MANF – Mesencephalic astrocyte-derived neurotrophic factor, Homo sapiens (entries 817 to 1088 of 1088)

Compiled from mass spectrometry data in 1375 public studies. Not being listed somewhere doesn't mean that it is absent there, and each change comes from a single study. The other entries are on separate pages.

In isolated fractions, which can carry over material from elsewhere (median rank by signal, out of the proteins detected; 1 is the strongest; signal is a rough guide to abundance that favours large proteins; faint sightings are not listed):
ASC52telo cells, extracellular vesicles | #530 of 3700 (1 study)
glioblastoma cells, mitochondria-associated membranes | #750 of 7500 (1 study)
SK-N-BE(2)-C cells, plasma membrane | #610 of 4900 (1 study)
JEG-3 cells, extracellular vesicles (Homo sapiens with Zika virus) | #350 of 1600 (1 study)
HCT116 cells, membranes | #540 of 3800 (1 study)
HCT116 cells, culture medium | #430 of 2400 (1 study)
bone marrow mesenchymal stromal cells, culture medium | #400 of 1900 (1 study)
keratinocytes, culture medium | #370 of 1600 (1 study)
COLO 205 cells, culture medium | #440 of 2200 (1 study)
H522 cells, culture medium | #350 of 1300 (1 study)
HPDE cells, culture medium | #430 of 2000 (1 study)
Kelly cells, plasma membrane | #570 of 3400 (1 study)
neuroblastoma tumoroids, culture medium | #350 of 1200 (1 study)
fibroblasts, organelles | #840 of 6700 (1 study)
LS1034 cells, culture medium | #790 of 5700 (1 study)
NCCIT cells, membranes | #610 of 3400 (1 study)
MCF7 cells, membrane and organelle fraction | #450 of 1800 (1 study)
HEK293 cells, mitochondria | #600 of 3100 (4 studies, 400 to 730)
HNSCC cell lines, culture medium | #580 of 3000 (1 study)
pancreatic cancer cell lines, nucleus | #570 of 2800 (1 study)
KBM-7 cells, chromatin | #610 of 3200 (1 study)
retinal pigment epithelium, mitochondria-enriched fraction | #700 of 4100 (1 study)
PC-3 cells, membranes | #750 of 4600 (1 study)
JEG-3 cells, extracellular vesicles | #450 of 1600 (1 study)
U2OS cells, mitochondrial membranes | #670 of 3600 (1 study)
fibroblasts, organelles (Homo sapiens with Murine respirovirus) | #920 of 6700 (1 study)
adipocytes, culture medium | #450 of 1600 (1 study)
SK-N-AS cells, plasma membrane | #760 of 4400 (1 study)
N/TERT keratinocytes, cell surface | #620 of 2800 (1 study)
fibroblasts, culture medium | #480 of 1700 (1 study)
K562 cells, mitochondria | #670 of 3100 (1 study)
stem cells from human exfoliated deciduous teeth, culture medium | #560 of 2100 (1 study)
BEAS-2B cells, nucleus | #730 of 3600 (1 study)
U2OS cells, mitochondria | #570 of 2100 (1 study)
HEK293T cells, mitochondria | #660 of 2800 (2 studies, 620 to 700)
BLaER1 cells, chromatin | #880 of 4800 (1 study)
LoVo cells, culture medium | #590 of 2100 (1 study)
NGP cells, plasma membrane | #970 of 5500 (1 study)
liver, microsomes | #820 of 3800 (1 study)
kidney organoids, cellular fraction | #850 of 4100 (1 study)
HUVEC, culture medium | #740 of 3100 (1 study)
SH-SY5Y cells, cell surface | #640 of 2300 (1 study)
brain microvascular endothelial cells, extracellular vesicles | #720 of 2900 (1 study)
metastatic melanoma tissue, extracellular vesicles | #1100 of 6000 (1 study)
K562 cells, mitochondria insoluble fraction | #710 of 2700 (1 study)
dental pulp stem cells, culture medium | #660 of 2300 (1 study)
HD-MB03 cells, nucleus | #640 of 2200 (1 study)
HEK293 cells, nucleoplasm | #900 of 4000 (1 study)
myotubes, culture medium | #710 of 2500 (1 study)
MDA-MB-231 cells, culture medium | #760 of 2800 (2 studies, 720 to 800)
16HBE14o- cells, microvesicles | #890 of 3800 (1 study)
ARPE-19 cells, late endosomes | #710 of 2400 (1 study)
LAPC-4 cells, extracellular vesicles | #1100 of 5600 (1 study)
colorectal cancer organoids, culture medium | #900 of 3700 (1 study)
PANC-1 cells, culture medium | #810 of 2800 (1 study)
fibroblasts, mitochondria-enriched membranes | #850 of 3100 (1 study)
iPSC-derived astrocytes, culture medium | #900 of 3100 (1 study)
A549 cells, late endosomes (Homo sapiens with Influenza A virus) | #1400 of 7200 (1 study)
SH-SY5Y cells, mitochondria | #870 of 3000 (1 study)
A549 cells, early endosomes (Homo sapiens with Influenza A virus) | #1400 of 7400 (1 study)
PC-3 cells, extracellular vesicles | #980 of 3600 (1 study)
fibroblasts, nucleus (Homo sapiens with Murine respirovirus) | #1400 of 6600 (1 study)
fibroblasts, nucleus | #1400 of 6600 (1 study)
Jurkat cells, extracellular vesicles | #1100 of 4600 (1 study)
foreskin fibroblasts, cytoplasm | #1300 of 5900 (1 study)
lung cancer cell lines, culture medium | #1100 of 4100 (1 study)
MDA-MB-231 cells, cytosol | #1100 of 4200 (1 study)
colorectal cancer cell lines, culture medium | #1100 of 4100 (1 study)
U2OS cells, mitochondria-enriched membranes | #1100 of 3900 (1 study)
cancer-associated fibroblasts, culture medium | #1200 of 4100 (1 study)
naive pluripotent stem cells, chromatin | #1400 of 5600 (1 study)
Huh7 cells, cytoplasm | #1400 of 5700 (1 study)
HEK293 cells, soluble fraction | #1300 of 4200 (1 study)

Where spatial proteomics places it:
endoplasmic reticulum | Flp-In 293 cells, MRC-5 cells, fibroblasts, liver, HEK293 cells, SGBS adipocytes, THP-1 cells, iNeurons, CFBE41o- cells, A549 cells

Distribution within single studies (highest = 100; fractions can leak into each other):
prostate cancer cell lines 100, haematopoietic and lymphoid cancer cell lines 68, skin cancer cell lines 64, endometrium cancer cell lines 53, down to biliary tract cancer cell lines 16
hCMEC/D3 cells crude membranes 100, hCMEC/D3 cells plasma membrane 70, HBMEC/ciB cells crude membranes 50, HBMEC/ciB cells plasma membrane 39
HCC1569 cells 100, BT-549 cells 87, HCC1187 cells 71, HCC70 cells 62, down to SK-BR-3 cells 42
neural progenitor cells 100, cortical neurons 43, induced pluripotent stem cells 25
foreskin fibroblasts 100, embryoid bodies 64, induced pluripotent stem cells 52
ME-1 cells 100, SD-1 cells 95, MM1 cells 89, HL-60 cells 87, down to PLB-985 cells 29
SH-4 cells 100, RPMI-7951 cells 80, SK-MEL-3 cells 74, A375 cells 71, down to SK-MEL-1 cells 37
TALL-104 cells 100, A3 cells 89, Jurkat cells 77, BE-13 cells 70, down to REH cells 38
MKN cells 100, NUGC cells 20
fractions of trophectoderm stem cells: whole 100, nanovesicles 54, extracellular vesicles 33
Jurkat cells 100, SK-N-AS cells 69, HEK293T cells 49, CAL-33 cells 33
HepG2 cells 100, SNU-182 cells 73, HuH-6 cells 68, SNU-387 cells 61, down to PLC/PRF/5 cells 17
SK-MEL-147 cells 100, Jurkat cells 66, LPS141 cells 65, NCI-H2030 cells 58, down to K562 cells 25
SW1990 cells 100, HPAC cells 38, AsPC-1 cells 23, PANC-1 cells 19, down to MIA PaCa-2 cells 16
LNCaP cells 100, GAMG cells 57, HepG2 cells 55, Jurkat cells 36, down to MCF7 cells 11
HepG2 cells 100, SNU-182 cells 73, Huh-6 cells 68, HLE cells 61, down to PLC/PRF/5 cells 17
GIN28 cells 100, GIN31 cells 36, GIN8 cells 35, astrocytes 23
pancreatic stellate cells 100, PANC-1 and stellate cell co-culture 39, PANC-1 cells 28
OVSAHO cells 100, A2780 cells 83, NIH:OVCAR-3 cells 77, IGROV1 cells 75, down to CaOV3 cells 44
NOMO-1 cells 100, MOLM-16 cells 59, K562 cells 25
distal colon 100, proximal colon 85, terminal ileum 42
fractions of HEK293T cells: REEP5-positive ER membrane vesicles 100, microsomes 7, whole 3
fractions of HEK293T cells: SEC61b-positive ER membrane vesicles 100, microsomes 5, whole 3
fractions of MDA-MB-231 cells: motile vesicles 100, large extracellular vesicles 39, blebbisomes 35, small extracellular vesicles 1

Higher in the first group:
PeS-9 (4 µM, 4 h) vs DMSO vehicle — human 22Rv1 prostate cancer cells — 1.6x (n=3)
PeS-9 (4 µM, 48 h) vs DMSO vehicle — human 22Rv1 prostate cancer cells — 1.5x (n=3)
22Rv1 prostate cancer cells vs benign RWPE-1 cells, both in MEM — human 22Rv1 prostate cancer cells vs human RWPE-1 benign prostate epithelial cells — 12x (n=3)
tunicamycin vs untreated, in parental cells — human A375 melanoma cells — 2.3x (n=3, technical repeats)
PR8 virus with NS1 F103/M106 infection vs mock — human A549 cells — 1.5x (n=6)
doxycycline-induced EWSR1-FLI1 knockdown vs untreated — human A673 Ewing sarcoma cells with doxycycline-inducible EWSR1-FLI1 shRNA — 1.8x (n=3)
Crohn's disease affected area vs control — ascending colon biopsies from pediatric patients — 2.1x (n=32)
ulcerative colitis affected area vs control — ascending colon biopsies from pediatric patients — 3.1x (n=30)
Crohn's disease affected area vs non-affected area — ascending colon biopsies from pediatric patients — 1.9x (n=32)
ulcerative colitis affected area vs non-affected area — ascending colon biopsies from pediatric patients — 2.8x (n=9)
HIV-1 and SARS-CoV-2 co-infection vs mock — primary human brain astrocytes cultured from healthy cortical tissue — 1.5x (n=3)
EBV infection (7 days) vs uninfected — primary B cells isolated from human peripheral blood and cultured — 1.4x (n=3)
EBV infection (14 days) vs uninfected — primary B cells isolated from human peripheral blood and cultured — 1.9x (n=3)
EBV infection (28 days) vs uninfected — primary B cells isolated from human peripheral blood and cultured — 2.7x (n=3)
ARDS vs healthy control — sorted CD14++CD16- classical blood monocytes of adults — 10x (n=4)
triple-negative breast tumor vs matched adjacent non-tumor tissue — surgically resected breast tissue from patients with triple-negative breast cancer — 2.4x (n=9)
subarachnoid hemorrhage vs control — cerebrospinal fluid from human patients — 2.6x (n=4)
doxycycline-induced EWSR1-ERG knockdown vs untreated — human CHLA-25 Ewing sarcoma cells with doxycycline-inducible EWSR1-ERG shRNA — 2.2x (n=3)
48 h after BCR stimulation vs before stimulation — primary chronic lymphocytic leukemia B cells from peripheral blood of patients, cultured ex vivo — 1.7x (n=6)
96 h after BCR stimulation vs before stimulation — primary chronic lymphocytic leukemia B cells from peripheral blood of patients, cultured ex vivo — 3x (n=6)
interferon gamma (600 ng/ml, 48 h) vs DMSO vehicle control — colorectal cancer patient-derived organoid cells expanded in culture — 1.4x (n=3)
L37AY40A mutant anastellin (30 µM, 24 h) vs untreated — conditioned basal media from primary human coronary artery smooth muscle cells — 1.8x (n=3)
covalent PIN1 inhibitor CL41 vs DMSO — cultured human cells — 1.3x (n=2)
covalent PIN1 inhibitor CL71 vs DMSO — cultured human cells — 1.3x (n=2)
Torin plus ATR inhibitor vs Torin alone — cultured human cells (FamC set) — 1.3x (n=4)
STM METTL3 inhibitor vs DMSO — cultured human cells — 1.6x (n=4)
Barrett's esophagus vs normal esophagus — esophageal biopsies from humans — 4.2x (n=5)
IFNα2a vs untreated, in USP18 knockout — human HAP1 cells — 1.6x (n=3)
CSC-enriched spheroids in serum-free 3D culture vs adherent parental cells in serum-containing medium — human HCT116 colorectal cancer cells — 4.2x (n=3)
E326K GCase overexpression vs empty vector — human Flp-In T-REx HEK293 cells inducibly expressing V5-FLAG-tagged GCase or empty vector — 1.9x (n=2)
L444P GCase overexpression vs empty vector — human Flp-In T-REx HEK293 cells inducibly expressing V5-FLAG-tagged GCase or empty vector — 1.6x (n=2)
MRPS27 knockout vs wild type — human HEK293 cells — 1.8x (n=4)
MRPS31 knockout vs wild type — human HEK293 cells — 1.8x (n=4)
chronic heat stress 39 °C for 4 days vs 37 °C, wild type — human HEK293T cells — 1.7x (n=3)
chronic heat stress 39 °C for 4 days vs 37 °C, Hsp90α knockout — human HEK293T cells — 1.8x (n=3)
chronic heat stress 39 °C for 4 days vs 37 °C, Hsp90β knockout — human HEK293T cells — 1.7x (n=3)
14 days on 2D polystyrene vs day 0 — CD34-positive hematopoietic stem cells from mobilized peripheral blood of healthy donors, expanded in vitro — 2x (n=4)
14 days on 3D PDMS scaffolds vs day 0 — CD34-positive hematopoietic stem cells from mobilized peripheral blood of healthy donors, expanded in vitro — 2.3x (n=4)
day 12 of hepatogenic differentiation vs day 0 undifferentiated — human induced pluripotent stem cells undergoing hepatogenic differentiation — 1.9x (n=4)
day 12 of HC3X differentiation vs day 0 undifferentiated — human induced pluripotent stem cells undergoing hepatogenic differentiation — 1.7x (n=4)
testosterone, follistatin and myokine cocktail combined vs untreated — human embryonic stem cell-derived skeletal muscle myotubes (GENEA016 line) differentiated in culture — 1.8x (n=3)
HCMV infection (72 h) vs mock, in wild-type cells — human HFF-1 foreskin fibroblasts — 1.7x (n=4)
HCMV infection (72 h) vs mock, in ZAP knockout cells — human HFF-1 foreskin fibroblasts — 1.8x (n=4)
RSL3 vs vehicle (DMSO) — human HT-1080 fibrosarcoma cells — 1.4x (n=3)
ulcer edge vs paired non-involved tissue — ileal biopsies from patients with Crohn's disease — 1.6x (n=8)
day 7 vs day 0 of differentiation — human imBMEP-A immortalized bone marrow erythroid progenitor cells — 2.6x (n=8)
day 8 vs day 0 of neuronal differentiation — H9 human embryonic stem cells differentiating into induced neurons by NGN2 induction — 1.8x (n=2)
day 10 vs day 0 of neuronal differentiation — H9 human embryonic stem cells differentiating into induced neurons by NGN2 induction — 3x (n=2)
FAM134A/B/C triple knockout vs wild type — day-12 induced neurons derived from human H9 embryonic stem cells — 1.4x (n=3)
FAM134A/B/C and TEX264 quadruple knockout vs wild type — day-12 induced neurons derived from human H9 embryonic stem cells — 1.3x (n=3); this study has 3 more such comparisons
ATG12 knockout vs wild type — human H9 embryonic stem cell-derived induced neurons at day 20 of differentiation — 1.5x (n=4)
penta ER-phagy receptor knockout vs wild type — human H9 embryonic stem cell-derived induced neurons at day 20 of differentiation — 1.4x (n=4)
aneurysm tissue without thrombus vs control aorta — infrarenal abdominal aorta tissue from human adults — 1.8x (n=5)
JC polyomavirus infection (day 14) vs mock infection — small extracellular vesicles from the supernatant of human iPSC-derived astrocytes — 1.8x (n=4)
JC polyomavirus infection (day 21) vs mock infection — small extracellular vesicles from the supernatant of human iPSC-derived astrocytes — 2.3x (n=4)
day 17 of differentiation vs day 0 — human induced pluripotent stem cells differentiated into keratinocytes in culture — 1.8x (n=5)
day 4 of differentiation vs day 0 iPSCs — human Ff-I01 iPSCs differentiated into hepatocyte-like cells in 2D culture — 3.5x (n=2)
day 7 of differentiation vs day 0 iPSCs — human Ff-I01 iPSCs differentiated into hepatocyte-like cells in 2D culture — 4.5x (n=3)
day 9 of differentiation vs day 0 iPSCs — human Ff-I01 iPSCs differentiated into hepatocyte-like cells in 2D culture — 2.8x (n=3)
day 11 of differentiation vs day 0 iPSCs — human Ff-I01 iPSCs differentiated into hepatocyte-like cells in 2D culture — 3.1x (n=3); this study has 3 more such comparisons
CTL019 CAR-T cells (3 days) vs no CAR-T cells, non-targeting control — human JeKo-1 mantle cell lymphoma cells with CRISPR activation — 1.5x (n=3)
10-fold excess cysteine vs complete medium (24 h) — human K562 cells — 1.5x (n=4)
chromophobe renal cell carcinoma tumour vs adjacent healthy kidney tissue — adjacent non-tumour kidney tissue from patients with chromophobe renal cell carcinoma — 2.6x (n=10)
differentiation day 4 (96 h) vs proliferating myoblasts (day -1) — immortalized human KM155C25 skeletal muscle satellite cells — 1.3x (n=3)
RUNX1 depletion vs control — RNA-crosslinked protein interphase (OOPS) from human KU812 cells — 1.5x (n=3)
hepatocellular carcinoma vs intrahepatic cholangiocarcinoma on normal liver — fresh-frozen tumour tissue from patients with liver or bile duct cancers — 2.8x (n=6)
lymphocyte-rich hepatocellular carcinoma vs adjacent normal tissue — formalin-fixed paraffin-embedded liver tissue from patients with hepatocellular carcinoma — 1.7x (n=13)
hepatocellular carcinoma tumor vs adjacent non-tumorous liver — immune cell-depleted cell pellets (tumor, hepatocyte and stromal cells) from liver tissue of patients with hepatocellular carcinoma — 2x (n=29)
LNCaP prostate cancer cells vs benign RWPE-1 cells, both in MEM — human LNCaP prostate cancer cells vs human RWPE-1 benign prostate epithelial cells — 3.1x (n=3)
idiopathic pulmonary fibrosis vs control — lung tissue biopsies from adult patients — 2.5x (n=11)
TGF-β1 (10 days) vs untreated — human MCF10A cells — 1.7x (n=2)
E14 (1 µM, 18 h) vs DMSO — human MM.1S multiple myeloma cells — 1.9x (n=4)
PMA (96 h) vs untreated — human MO3.13 oligodendroglial cell line — 1.9x (n=3)
neural progenitor cells vs pluripotent stem cells — neural progenitor cells differentiated from human induced pluripotent stem cells vs human induced pluripotent stem cells — 3.9x (n=6)
JWJ-01-306 (5 days) vs DMSO — human pancreatic ductal adenocarcinoma cells — 2.7x (n=3)
sotorasib plus JWJ-01-306 vs sotorasib alone (5 days) — human pancreatic ductal adenocarcinoma cells — 2.1x (n=3)
day 59 duct-like organoids vs day 13 pancreatic progenitors — pancreatic cells differentiated in vitro from human embryonic stem cell line HUES8 — 2.1x (n=3)
5 uM brequinar (7 days) vs DMSO — human PaTu-8902 pancreatic cancer cells — 1.4x (n=3)
PC3 prostate cancer cells vs benign RWPE-1 cells, both in MEM — human PC3 prostate cancer cells vs human RWPE-1 benign prostate epithelial cells — 4.1x (n=3)
compound T (48 h) vs DMSO — human PC3 cells — 1.7x (n=3)
castration-resistant LNCaP-AI vs hormone-naive LNCaP tumours — orthotopic tumours from human LNCaP prostate cancer cells grown in the prostate of male nude mice — 4.1x (n=3)
KSFM vs MEM culture medium in RWPE-1 cells — human RWPE-1 benign prostate epithelial cells — 1.7x (n=3)
FT671 vs DMSO, undifferentiated — human SH-SY5Y neuroblastoma cells — 1.8x (n=3)
retinoic acid in 10% FBS for 6 days vs undifferentiated — human SH-SY5Y neuroblastoma cells — 1.9x (n=3)
retinoic acid then retinoic acid plus TPA in 10% FBS for 6 days vs undifferentiated — human SH-SY5Y neuroblastoma cells — 2.1x (n=3)
retinoic acid then retinoic acid plus TPA in 3% FBS for 6 days vs undifferentiated — human SH-SY5Y neuroblastoma cells — 2.3x (n=3)
10-fold excess cysteine vs complete medium (24 h) — human SKBR3 cells — 1.7x (n=3)
abrocitinib 4 weeks vs before treatment, lesional skin — skin tape strips from adults with moderate-to-severe atopic dermatitis, abrocitinib arm — 1.8x (n=11)
FB23-2 (8 µM, 24 h) vs DMSO — patient-derived SU-DIPGXIII diffuse midline glioma cells — 2.1x (n=3)
oxaliplatin vs untreated, both with OGT knockdown — human SW620 colorectal cancer cells — 1.5x (n=3)
Semliki Forest virus infection vs mock — human THP-1 cells — 1.7x (n=4)
DON vs untreated — human U937 promonocytic cells — 1.3x (n=3)
DON plus prostratin vs untreated — human U937 promonocytic cells — 1.4x (n=3)
fibroid vs myometrium — uterine fibroid tissue from women undergoing surgery vs uterine myometrium tissue from women undergoing surgery for uterine fibroids — 1.3x (n=39)
1 nM R1881 for 28 h vs DMSO — human VCaP prostate cancer cells after 2 days in hormone-deprived medium — 2x (n=3)
reconditioning with whole blood vs decellularized — tissue-engineered human veins — 4.4x (n=15)

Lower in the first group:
RTCB knockout vs non-targeting control, both pre-treated with interferon alpha — human A549 lung adenocarcinoma cells pre-treated with interferon alpha — 1.6x (n=4)
neurons vs neural progenitor cells — cortical neurons differentiated from human induced pluripotent stem cells vs neural progenitor cells differentiated from human induced pluripotent stem cells — 2.4x (n=6)
Torin vs DMSO — cultured human cells (FamC set) — 1.4x (n=4)
14 days of differentiation (PBS) vs undifferentiated — human neural stem cells differentiated in culture for 14 days vs human neural stem cells in culture — 1.8x (n=3)
30 days of differentiation vs undifferentiated stem cells — human neocortex-derived neuroepithelial stem cell cultures — 2.3x (n=3)
60 days of differentiation vs undifferentiated stem cells — human neocortex-derived neuroepithelial stem cell cultures — 1.8x (n=3)
90 days of differentiation vs undifferentiated stem cells — human neocortex-derived neuroepithelial stem cell cultures — 2.7x (n=3)
120 days of differentiation vs undifferentiated stem cells — human neocortex-derived neuroepithelial stem cell cultures — 2x (n=2)
neoplastic parenchyma vs histologically healthy acinar parenchyma — microdissected parenchymal regions of pancreas from pancreatic ductal adenocarcinoma patients — 3.5x (n=9)
V8 protease (24 h) vs vehicle control — culture medium of human HaCaT keratinocytes — 2.6x (n=5)
ATP5PD knockout vs wild type — human HEK293T cells — 1.7x (n=3)
MG132 vs DMSO in complete medium — human HEK293T cells — 1.5x (n=4)
MG132 vs DMSO in cysteine-free medium — human HEK293T cells — 1.7x (n=4)
HNF4A DNA-binding domain deletion vs wild type, at day 9 — hepatic progenitor cells (day 9 of differentiation) derived from human embryonic stem cells — 1.9x (n=4)
HNF4A DNA-binding domain deletion vs wild type, at day 16 — immature hepatocytes (day 16 of differentiation) derived from human embryonic stem cells — 1.5x (n=4)
IQGAP1 knockout vs parental — human HFE145 gastric epithelial cells — 2.3x (n=4)
PSTK knockout vs wild type — human HT-1080 cells — 2.4x (n=5)
day 4 vs day 0 of neuronal differentiation — H9 human embryonic stem cells differentiating into induced neurons by NGN2 induction — 1.4x (n=2)
day 6 vs day 0 of neuronal differentiation — H9 human embryonic stem cells differentiating into induced neurons by NGN2 induction — 1.5x (n=2)
day 15 vs day 9 of differentiation — human iPSC-derived NGN2-induced glial-free excitatory neurons (igNeurons) differentiated from iPSCs — 1.9x (n=3)
chronic BRAF-inhibitor resistant vs parental, both DMSO-treated — human K029A melanoma cells — 1.3x (n=3)
CL1-5 cell line vs CL1-0 cell line — membrane proteins from human lung adenocarcinoma cell lines — quantified only in CL1-0 (n=3)
co-culture with neural progenitor cells vs spheroids alone — human MCF-7 breast cancer cells FACS-sorted from 3D spheroids — 1.4x (n=4)
baicalein vs control, both stimulated with TGF-β1 — human MRC-5 lung fibroblast cells — 1.7x (n=3)
wheldone (1 µM, 24 h) vs DMSO — human OV231 ovarian cancer cells — 1.9x (n=3)
acinar cell carcinoma vs normal — formalin-fixed paraffin-embedded pancreas tissue from people — 2.7x (n=9)
pancreatoblastoma vs normal — formalin-fixed paraffin-embedded pancreas tissue from people — 3.2x (n=9)
pancreatic ductal adenocarcinoma vs normal — formalin-fixed paraffin-embedded pancreas tissue from people — 3.4x (n=9)
long-term zinc treatment vs untreated — human PC-3 prostate cancer cells — 1.7x (n=3)
signet ring carcinoma cells vs non-cancerous epithelial cells — laser-microdissected cells from formalin-fixed prostate tissue of a patient with signet ring cell carcinoma — 2x (n=3)
day 18 vs day 0 of neuronal induction, 3D culture — human ReNcell neural stem cells differentiated into neurons — 1.5x (n=2)
enlarged cells vs contact-inhibited cells, both in palbociclib for 6 days — human RPE1 cells arrested in G1 with palbociclib — 1.4x (n=3)
MZ1-resistant vs parental — human SUM159 breast cancer cells — 1.7x (n=4)
temozolomide for 6 days vs untreated — human U251 glioblastoma cells under continuous temozolomide treatment — 1.7x (n=5)
CPSF6 knockdown vs non-silencing control, both at 39 °C — human U-2 OS osteosarcoma cells — 1.5x (n=4)
32 °C vs 37 °C in non-silencing control cells — human U-2 OS osteosarcoma cells — 1.7x (n=4)

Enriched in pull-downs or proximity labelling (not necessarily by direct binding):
calnexin-HA pull-down vs untagged-cell pull-down, mock-infected — anti-HA pull-downs of ER-enriched post-mitochondrial fractions from human A549 cells — quantified only in CNX-HA mock (n=6)
TMEM192-HA Lyso-IP of wild type cells vs cells without HA tag — anti-HA Lyso-IP from human ARPE19 cells — 2.5x (n=4)
PHB2-BirA*-Flag pull-down vs BirA*-Flag alone — streptavidin pull-downs from human cultured cells expressing BirA*-Flag fusions — 29x (n=3)
AGT-Mi-expressing cells vs untransfected cells, anti-AGT pull-down — anti-AGT immunoprecipitates from human HEK293 cells — 3.3x (n=3)
APEX2-HspB2 with equimolar HspB3 vs APEX2-NLS control — streptavidin pull-downs of biotinylated proteins from human HEK293T cells — 2.7x (n=2)
nucleosome pull-down vs empty beads — streptavidin-bead pull-downs from human HEK293T cell lysate — quantified only in nucleosome (n=3)
chromatosome (unmodified H1.2) pull-down vs empty beads — streptavidin-bead pull-downs from human HEK293T cell lysate — quantified only in chromatosome unmodified (n=3)
GPER1-APEX2 proximity labelling vs APEX2-NES control — streptavidin pull-downs of biotinylated proteins from human HEK293T cells transiently expressing APEX2 fusion proteins — quantified only in GPER1-APEX2 (n=3)
GPER1-APEX2 with estradiol vs APEX2-NES control — streptavidin pull-downs of biotinylated proteins from human HEK293T cells transiently expressing APEX2 fusion proteins — quantified only in GPER1-APEX2 + E2 (n=3)
EMC1-myc (Bpa variants) pull-down vs empty vector control — anti-myc pull-downs from human HEK293T cells — 2.9x (n=4)
LOX-BioID pull-down vs control pull-down — streptavidin pull-downs from human MDA-MB-468 cells — quantified only in LOX BioID (n=3)

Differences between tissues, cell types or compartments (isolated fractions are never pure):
primary adipocytes vs stromal vascular fraction — Homo sapiens — 1.8x lower (n=7)
anion exchange late peak vs protein extract — guanidine-HCl extracts of thoracic aortic aneurysm tissue from patients — quantified only in Protein extract (n=4)
heparin cation exchange peak vs protein extract — guanidine-HCl extracts of thoracic aortic aneurysm tissue from patients — 32x higher (n=4)
membrane/organelle fraction vs cytosol, resting cells — Homo sapiens CD4+ T cells — 3.1x higher (n=3)
isolated cerebral vessels vs bulk cortical tissue — cortical brain tissue of healthy adult humans — 2.9x higher (n=4)
fibroblasts vs embryonic stem cells — Homo sapiens — 2.4x higher (n=3)
fibroblastic foci vs IPF alveoli — laser-capture microdissected formalin-fixed lung tissue from humans — 3.3x higher (n=12)
fibroblasts vs iPSCs — Homo sapiens — 1.9x higher (n=3)
foreskin fibroblasts vs H9 embryonic stem cells — Homo sapiens — 1.4x higher (n=3)
foreskin fibroblasts vs HS980 embryonic stem cells — Homo sapiens — 1.5x higher (n=3)
HBMEC/ciB vs hCMEC/D3 plasma membrane — Homo sapiens plasma membrane — 1.8x lower (n=3)
immortalized HCMEC/D3 cells vs primary HBMVEC — Homo sapiens — 1.6x lower (n=3)
HCT116 vs HCT15 cells, both with BSA vehicle — Homo sapiens — 1.5x lower (n=6)
nuclear fraction vs cytoplasmic fraction — Homo sapiens HEK293F cells — 8.8x lower (n=4)
microsomes vs cell lysate — human HEK293T cells expressing cleavable epitope-tagged REEP5 — 1.9x higher (n=3)
HepG2 cells vs PH5CH hepatocytes — Homo sapiens — 2.3x higher (n=3)
Huh-7 Lunet hepatoma cells vs HEK293 cells — Homo sapiens — 1.7x higher (n=4)
100,000 g pellet vs 10,000 g pellet — extracellular vesicles from conditioned medium of human Jurkat cells — 3.2x lower (n=3)
KURAMOCHI vs OVSAHO cells — Homo sapiens — 2x lower (n=6)
KURAMOCHI vs NIHOVCAR3 cells — Homo sapiens — 1.5x lower (n=6)
liver sinusoidal endothelial cells vs hepatocytes — Homo sapiens — 4.1x lower (n=3)
low-density vs normal-density neutrophils, both from G-CSF-treated donors — Homo sapiens — 7.6x higher (n=6)
low-density vs normal-density neutrophils, both after surgery — Homo sapiens — 11x higher (n=4)
MoVes vs small EVs — extracellular vesicles from human MDA-MB-231 breast cancer cells — 75x higher (n=3)
nucleus vs cytosol — human neural stem cells — 1.5x higher (n=4)
islets vs exocrine tissue, non-pregnant — Homo sapiens — 1.8x lower (n=6)
RKO cells vs iPSCs — Homo sapiens — 1.5x higher (n=3)
extracellular vesicles vs whole cell lysate — Homo sapiens trophectoderm stem cells — 2.9x lower (n=6)
whole adipose tissue vs stromal vascular fraction — Homo sapiens — 1.7x lower (n=7)

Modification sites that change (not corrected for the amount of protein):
K123 acetylation (P55145): HDAC3 knockout with catalytically inactive HDAC3 vs wild type — human HAP1 cells — 1.3x lower (n=3)
K157 acetylation (P55145): HDAC3 knockout with catalytically inactive HDAC3 vs wild type — human HAP1 cells — 1.4x lower (n=3)